**Oryza sativa Lecithin-cholesterol acyltransferase-like 1 (Os03g0232800) [Q10PI6]**

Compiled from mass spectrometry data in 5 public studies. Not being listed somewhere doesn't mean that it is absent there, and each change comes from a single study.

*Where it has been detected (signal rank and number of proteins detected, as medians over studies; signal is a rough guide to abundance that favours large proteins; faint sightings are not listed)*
- shoot; rank 2400 of 4300 (1 study)
- shoot (Oryza sativa with Rhizoctonia solani); rank 2700 of 4300 (1 study)
- leaf; rank 3200 of 6200 (3 studies, 1800 to 3400)

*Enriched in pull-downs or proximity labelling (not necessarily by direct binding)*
- pull-down from GPX1-overexpressing line vs wild type, in pull-downs from native extracts of 2-week-old rice seedlings: 4.7-fold (n=3)